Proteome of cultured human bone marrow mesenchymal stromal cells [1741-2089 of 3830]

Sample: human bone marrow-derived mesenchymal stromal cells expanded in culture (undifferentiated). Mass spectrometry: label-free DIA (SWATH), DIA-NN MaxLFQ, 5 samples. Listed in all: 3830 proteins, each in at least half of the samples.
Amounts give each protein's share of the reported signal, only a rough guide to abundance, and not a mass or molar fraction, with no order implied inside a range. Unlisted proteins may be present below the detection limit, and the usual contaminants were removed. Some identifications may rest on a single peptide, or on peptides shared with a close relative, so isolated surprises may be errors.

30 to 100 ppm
gene	name
ABCD3	ATP-binding cassette sub-family D member 3
ABHD10	Palmitoyl-protein thioesterase ABHD10, mitochondrial
ACIN1	Apoptotic chromatin condensation inducer in the nucleus
ACOX1	Peroxisomal acyl-coenzyme A oxidase 1
ACP1	Low molecular weight phosphotyrosine protein phosphatase
ACSL1	Long-chain-fatty-acid--CoA ligase 1
ACTL6A	Actin-like protein 6A
ADAM10	Disintegrin and metalloproteinase domain-containing protein 10
ADSL	Adenylosuccinate lyase
AFAP1	Actin filament-associated protein 1
AGFG1	Arf-GAP domain and FG repeat-containing protein 1
AGL	Glycogen debranching enzyme
AKR1E2	1,5-anhydro-D-fructose reductase
ALAD	Delta-aminolevulinic acid dehydratase
ALDH1A3	Retinaldehyde dehydrogenase 3
ALG2	Alpha-1,3/1,6-mannosyltransferase ALG2
ANO6	Anoctamin-6
AP1S1	AP-1 complex subunit sigma-1A
AP3D1	AP-3 complex subunit delta-1
AP3M1	AP-3 complex subunit mu-1
APOL2	Apolipoprotein L2
ARFIP1	Arfaptin-1
ATL1	Atlastin-1
ATP6V1F	V-type proton ATPase subunit F
ATP6V1G1	V-type proton ATPase subunit G 1
ATP6V1H	V-type proton ATPase subunit H
ATXN2L	Ataxin-2-like protein
BAG6	Large proline-rich protein BAG6
BCKDHA	2-oxoisovalerate dehydrogenase subunit alpha, mitochondrial
BCLAF1	Bcl-2-associated transcription factor 1
BDH2	Dehydrogenase/reductase SDR family member 6
BPGM	Bisphosphoglycerate mutase
BTF3	Transcription factor BTF3
C3	Complement C3
C4A	Complement C4-A
CAP2	Adenylyl cyclase-associated protein 2
CARS2	Probable cysteine--tRNA ligase, mitochondrial
CASK	Peripheral plasma membrane protein CASK
CBX3	Chromobox protein homolog 3
CCAR1	Cell division cycle and apoptosis regulator protein 1
CCDC124	Coiled-coil domain-containing protein 124
CCNY	Cyclin-Y
CCNYL1	Cyclin-Y-like protein 1
CDC42BPB	Serine/threonine-protein kinase MRCK beta
CDC5L	Cell division cycle 5-like protein
CDH2	Cadherin-2
CHMP1A	Charged multivesicular body protein 1a
CHP1	Calcineurin B homologous protein 1
CLINT1	Clathrin interactor 1
CLIP1	CAP-Gly domain-containing linker protein 1
CLPTM1L	Lipid scramblase CLPTM1L
COA3	Cytochrome c oxidase assembly factor 3 homolog, mitochondrial
COL16A1	Collagen alpha-1(XVI) chain
COL4A2	Collagen alpha-2(IV) chain
COL8A1	Collagen alpha-1(VIII) chain
COPS7A	COP9 signalosome complex subunit 7a
CPSF7	Cleavage and polyadenylation specificity factor subunit 7
CSNK2A2	Casein kinase II subunit alpha'
CSNK2B	Casein kinase II subunit beta
CTBS	Di-N-acetylchitobiase
CTHRC1	Collagen triple helix repeat-containing protein 1
CTSC	Dipeptidyl peptidase 1
CUL3	Cullin-3
CUL4B	Cullin-4B
CUL5	Cullin-5
CYP20A1	Cytochrome P450 20A1
CYP51A1	Lanosterol 14-alpha demethylase
DAP3	Small ribosomal subunit protein mS29
DCXR	L-xylulose reductase
DDX42	ATP-dependent RNA helicase DDX42
DEK	Protein DEK
DENR	Density-regulated protein
DIAPH1	Protein diaphanous homolog 1
DNAJA2	DnaJ homolog subfamily A member 2
DNAJA3	DnaJ homolog subfamily A member 3, mitochondrial
DNAJC11	DnaJ homolog subfamily C member 11
DNAJC13	DnaJ homolog subfamily C member 13
DNAJC19	Mitochondrial import inner membrane translocase subunit TIM14
DNPEP	Aspartyl aminopeptidase
DPP3	Dipeptidyl peptidase 3
DRG1	Developmentally-regulated GTP-binding protein 1
DTD1	D-aminoacyl-tRNA deacylase 1
DTYMK	Thymidylate kinase
DUT	Deoxyuridine 5'-triphosphate nucleotidohydrolase, mitochondrial
DYNC1LI1	Cytoplasmic dynein 1 light intermediate chain 1
EBP	3-beta-hydroxysteroid-Delta(8),Delta(7)-isomerase
ECI2	Enoyl-CoA delta isomerase 2
ECPAS	Proteasome adapter and scaffold protein ECM29
EDIL3	EGF-like repeat and discoidin I-like domain-containing protein 3
EFEMP1	EGF-containing fibulin-like extracellular matrix protein 1
EFNB1	Ephrin-B1
EGFR	Epidermal growth factor receptor
EI24	Etoposide-induced protein 2.4 homolog
EIF2AK2	Interferon-induced, double-stranded RNA-activated protein kinase
EIF3J	Eukaryotic translation initiation factor 3 subunit J
EIF5B	Eukaryotic translation initiation factor 5B
EMC4	ER membrane protein complex subunit 4
ENO2	Gamma-enolase
EPB41L1	Band 4.1-like protein 1
EPB41L3	Band 4.1-like protein 3
EPS15	Epidermal growth factor receptor substrate 15
EPS15L1	Epidermal growth factor receptor substrate 15-like 1
ERGIC3	Endoplasmic reticulum-Golgi intermediate compartment protein 3
ERLEC1	Endoplasmic reticulum lectin 1
ETFDH	Electron transfer flavoprotein-ubiquinone oxidoreductase, mitochondrial
EXOC5	Exocyst complex component 5
FARSA	Phenylalanine--tRNA ligase alpha subunit
FAS	Tumor necrosis factor receptor superfamily member 6
FDPS	Farnesyl pyrophosphate synthase
FECH	Ferrochelatase, mitochondrial
FEN1	Flap endonuclease 1
FGL2	Fibroleukin
FKBP8	Peptidyl-prolyl cis-trans isomerase FKBP8
FUNDC2	FUN14 domain-containing protein 2
GALK1	Galactokinase
GBF1	Golgi-specific brefeldin A-resistance guanine nucleotide exchange factor 1
GFM1	Elongation factor G, mitochondrial
GLRX3	Glutaredoxin-3
GLRX5	Glutaredoxin-related protein 5, mitochondrial
GMFB	Glia maturation factor beta
GNAI1	Guanine nucleotide-binding protein G(i) subunit alpha-1
GNL3	Guanine nucleotide-binding protein-like 3
GNPDA1	Glucosamine-6-phosphate deaminase 1
GOLGB1	Golgin subfamily B member 1
GOLIM4	Golgi integral membrane protein 4
GPAA1	GPI-anchor transamidase component GPAA1
GPR176	G-protein coupled receptor 176
GPRC5A	Retinoic acid-induced protein 3
GRB2	Growth factor receptor-bound protein 2
HAGH	Hydroxyacylglutathione hydrolase, mitochondrial
HCCS	Holocytochrome c-type synthase
HCFC1	Host cell factor 1
HK2	Hexokinase-2
HPRT1	Hypoxanthine-guanine phosphoribosyltransferase
HSD17B11	Estradiol 17-beta-dehydrogenase 11
HSP90AB4P	Putative heat shock protein HSP 90-beta 4
HSPA12A	Heat shock 70 kDa protein 12A
HSPA13	Heat shock 70 kDa protein 13
HSPB7	Heat shock protein beta-7
HTRA3	Serine protease HTRA3
ICMT	Protein-S-isoprenylcysteine O-methyltransferase
IDE	Insulin-degrading enzyme
IDH3G	Isocitrate dehydrogenase [NAD] subunit gamma, mitochondrial
IGF2R	Cation-independent mannose-6-phosphate receptor
IGFBP3	Insulin-like growth factor-binding protein 3
IMPA1	Inositol monophosphatase 1
ISOC2	Isochorismatase domain-containing protein 2
ITPRIP	Inositol 1,4,5-trisphosphate receptor-interacting protein
ITSN1	Intersectin-1
JAK1	Tyrosine-protein kinase JAK1
KDELR3	ER lumen protein-retaining receptor 3
KPNA4	Importin subunit alpha-3
KPNA6	Importin subunit alpha-7
LACTB	Serine beta-lactamase-like protein LACTB, mitochondrial
LIMCH1	LIM and calponin homology domains-containing protein 1
LIN7C	Protein lin-7 homolog C
LNPEP	Leucyl-cystinyl aminopeptidase
LPAR1	Lysophosphatidic acid receptor 1
LSM6	U6 snRNA-associated Sm-like protein LSm6
LSM8	U6 snRNA-associated Sm-like protein LSm8
LUZP1	Leucine zipper protein 1
LXN	Latexin
MAP3K9	Mitogen-activated protein kinase kinase kinase 9
MCCC2	Methylcrotonoyl-CoA carboxylase beta chain, mitochondrial
MECR	Enoyl-[acyl-carrier-protein] reductase, mitochondrial
METAP1	Methionine aminopeptidase 1
MFAP5	Microfibrillar-associated protein 5
MICOS13	MICOS complex subunit MIC13
MIX23	Protein MIX23
MOB4	MOB-like protein phocein
MPST	3-mercaptopyruvate sulfurtransferase
MPZL1	Myelin protein zero-like protein 1
MRPL1	Large ribosomal subunit protein uL1m
MRPL17	Large ribosomal subunit protein bL17m
MRPL18	Large ribosomal subunit protein uL18m
MRPL19	Large ribosomal subunit protein bL19m
MRPL21	Large ribosomal subunit protein bL21m
MRPL22	Large ribosomal subunit protein uL22m
MRPL23	Large ribosomal subunit protein uL23m
MRPL24	Large ribosomal subunit protein uL24m
MRPL37	Large ribosomal subunit protein mL37
MRPL38	Large ribosomal subunit protein mL38
MRPL41	Large ribosomal subunit protein mL41
MRPL46	Large ribosomal subunit protein mL46
MRPL58	Large ribosomal subunit protein mL62
MRPS2	Small ribosomal subunit protein uS2m
MRPS22	Small ribosomal subunit protein mS22
MRPS26	Small ribosomal subunit protein mS26
MRPS27	Small ribosomal subunit protein mS27
MT-ATP8	ATP synthase F(0) complex subunit 8
MYG1	MYG1 exonuclease
MYO6	Unconventional myosin-VI
NADK2	NAD kinase 2, mitochondrial
NAE1	NEDD8-activating enzyme E1 regulatory subunit
NAT10	RNA cytidine acetyltransferase
NDUFA5	NADH dehydrogenase [ubiquinone] 1 alpha subcomplex subunit 5
NDUFAF2	NADH dehydrogenase [ubiquinone] 1 alpha subcomplex assembly factor 2
NFU1	NFU1 iron-sulfur cluster scaffold homolog, mitochondrial
NHLRC3	NHL repeat-containing protein 3
NHP2	H/ACA ribonucleoprotein complex subunit 2
NIT1	Deaminated glutathione amidase
NIT2	Omega-amidase NIT2
NLN	Neurolysin, mitochondrial
NME3	Nucleoside diphosphate kinase 3
NPC2	NPC intracellular cholesterol transporter 2
NPLOC4	Nuclear protein localization protein 4 homolog
NSUN2	RNA cytosine C(5)-methyltransferase NSUN2
NT5C2	Cytosolic purine 5'-nucleotidase
NUMB	Protein numb homolog
NUP107	Nuclear pore complex protein Nup107
NYX	Nyctalopin
OSBP	Oxysterol-binding protein 1
PAIP1	Polyadenylate-binding protein-interacting protein 1
PALS2	Protein PALS2
PAPSS2	Bifunctional 3'-phosphoadenosine 5'-phosphosulfate synthase 2
PARP1	Poly [ADP-ribose] polymerase 1
PARP4	Protein mono-ADP-ribosyltransferase PARP4
PBXIP1	Pre-B-cell leukemia transcription factor-interacting protein 1
PCYT1A	Choline-phosphate cytidylyltransferase A
PDCD5	Programmed cell death protein 5
PDGFRA	Platelet-derived growth factor receptor alpha
PDP1	[Pyruvate dehydrogenase [acetyl-transferring]]-phosphatase 1, mitochondrial
PEF1	Peflin
PFDN4	Prefoldin subunit 4
PFDN5	Prefoldin subunit 5
PFDN6	Prefoldin subunit 6
PGM2	Phosphopentomutase
PHF5A	PHD finger-like domain-containing protein 5A
PI4KA	Phosphatidylinositol 4-kinase alpha
PIEZO1	Piezo-type mechanosensitive ion channel component 1
PKD2	Polycystin-2
PLAA	Phospholipase A-2-activating protein
PLPP1	Phospholipid phosphatase 1
PODXL	Podocalyxin
POGLUT1	Protein O-glucosyltransferase 1
PREB	Guanine nucleotide-exchange factor SEC12
PREP	Prolyl endopeptidase
PRMT5	Protein arginine N-methyltransferase 5
PRPF31	U4/U6 small nuclear ribonucleoprotein Prp31
PRPF40A	Pre-mRNA-processing factor 40 homolog A
PRPF6	Pre-mRNA-processing factor 6
PSIP1	PC4 and SFRS1-interacting protein
PSMB8	Proteasome subunit beta type-8
PTGES2	Prostaglandin E synthase 2
PTGFRN	Prostaglandin F2 receptor negative regulator
PTPRG	Receptor-type tyrosine-protein phosphatase gamma
PXN	Paxillin
QDPR	Dihydropteridine reductase
RAB3GAP2	Rab3 GTPase-activating protein non-catalytic subunit
RAB4A	Ras-related protein Rab-4A
RAB9A	Ras-related protein Rab-9A
RAC2	Ras-related C3 botulinum toxin substrate 2
RAE1	mRNA export factor RAE1
RANBP2	E3 SUMO-protein ligase RanBP2
RAP1GDS1	Rap1 GTPase-GDP dissociation stimulator 1
RBM12	RNA-binding protein 12
RBM17	Splicing factor 45
RDH14	Retinol dehydrogenase 14
RELA	Transcription factor p65
RETSAT	All-trans-retinol 13,14-reductase
ROCK2	Rho-associated protein kinase 2
RPA3	Replication protein A 14 kDa subunit
RPS27	Small ribosomal subunit protein eS27
RTN2	Reticulon-2
SCAMP2	Secretory carrier-associated membrane protein 2
SCO1	Protein SCO1 homolog, mitochondrial
SDF2	Stromal cell-derived factor 2
SDHD	Succinate dehydrogenase [ubiquinone] cytochrome b small subunit, mitochondrial
SEC24C	Protein transport protein Sec24C
SEH1L	Nucleoporin SEH1
SEL1L	Protein sel-1 homolog 1
SEPTIN10	Septin-10
SERPINB1	Leukocyte elastase inhibitor
SF3B4	Splicing factor 3B subunit 4
SF3B6	Splicing factor 3B subunit 6
SGTA	Small glutamine-rich tetratricopeptide repeat-containing protein alpha
SH3BGRL	Adapter SH3BGRL
SKIC8	Superkiller complex protein 8
SLC12A4	Solute carrier family 12 member 4
SLC25A12	Electrogenic aspartate/glutamate antiporter SLC25A12, mitochondrial
SLC33A1	Acetyl-coenzyme A transporter 1
SLC35F6	Solute carrier family 35 member F6
SLK	STE20-like serine/threonine-protein kinase
SLTM	SAFB-like transcription modulator
SMIM20	Small integral membrane protein 20
SNX17	Sorting nexin-17
SPECC1L	Cytospin-A
SRP54	Signal recognition particle subunit SRP54
SRP72	Signal recognition particle subunit SRP72
SRSF5	Serine/arginine-rich splicing factor 5
SSRP1	FACT complex subunit SSRP1
STAM	Signal transducing adapter molecule 1
STMN1	Stathmin
STRN	Striatin
STRN3	Striatin-3
STS	Steryl-sulfatase
STX5	Syntaxin-5
STX8	Syntaxin-8
SUMF1	Formylglycine-generating enzyme
SUMO1	Small ubiquitin-related modifier 1
SUN1	SUN domain-containing protein 1
SUPT16H	FACT complex subunit SPT16
SWAP70	Switch-associated protein 70
SYNE1	Nesprin-1
SYNE3	Nesprin-3
SYNPO	Synaptopodin
SYVN1	E3 ubiquitin-protein ligase synoviolin
TAP1	Antigen peptide transporter 1
TCERG1	Transcription elongation regulator 1
THUMPD1	THUMP domain-containing protein 1
TIMM50	Mitochondrial import inner membrane translocase subunit TIM50
TMEM165	Putative divalent cation/proton antiporter TMEM165
TMEM205	Transmembrane protein 205
TMEM30A	Cell cycle control protein 50A
TMEM47	Transmembrane protein 47
TMTC3	Protein O-mannosyl-transferase TMTC3
TMX2	Thioredoxin-related transmembrane protein 2
TOR1AIP2	Torsin-1A-interacting protein 2
TOR1B	Torsin-1B
TP53I3	Quinone oxidoreductase PIG3
TPBG	Trophoblast glycoprotein
TPD52L1	Tumor protein D53
TRAM2	Translocating chain-associated membrane protein 2
TRIP10	Cdc42-interacting protein 4
TTC1	Tetratricopeptide repeat protein 1
TTLL12	Tubulin--tyrosine ligase-like protein 12
TXLNA	Alpha-taxilin
UBA3	NEDD8-activating enzyme E1 catalytic subunit
UBA6	Ubiquitin-like modifier-activating enzyme 6
UBE2K	Ubiquitin-conjugating enzyme E2 K
UBE2Z	Ubiquitin-conjugating enzyme E2 Z
UBLCP1	Ubiquitin-like domain-containing CTD phosphatase 1
UBXN4	UBX domain-containing protein 4
UCHL5	Ubiquitin carboxyl-terminal hydrolase isozyme L5
USP39	Ubiquitin carboxyl-terminal hydrolase 39
USP7	Ubiquitin carboxyl-terminal hydrolase 7
VPS25	Vacuolar protein-sorting-associated protein 25
VPS26B	Vacuolar protein sorting-associated protein 26B
VTI1B	Vesicle transport through interaction with t-SNAREs homolog 1B
WASHC4	WASH complex subunit 4
WASL	Actin nucleation-promoting factor WASL
WDFY1	WD repeat and FYVE domain-containing protein 1
WFS1	Wolframin
XRN2	5'-3' exoribonuclease 2
YIPF3	Protein YIPF3
YIPF4	Protein YIPF4
YKT6	Synaptobrevin homolog YKT6
ZC3HAV1	Zinc finger CCCH-type antiviral protein 1
ZNRD2	Protein ZNRD2